At3g27400 Putative pectate lyase 11, Arabidopsis thaliana

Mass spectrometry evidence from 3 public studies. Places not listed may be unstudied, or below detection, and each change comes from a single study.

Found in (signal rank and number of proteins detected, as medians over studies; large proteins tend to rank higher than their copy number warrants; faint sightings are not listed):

cultured cells	#1400 of 3100 (2 studies, 720 to 2000)
cell suspension culture	#2500 of 4800 (1 study)

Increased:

phosphate vs phosphate-starved [Arabidopsis thaliana suspension cell cultures]: 4.8-fold (n=4)
phosphite vs phosphate-starved [Arabidopsis thaliana suspension cell cultures]: 4.3-fold (n=4)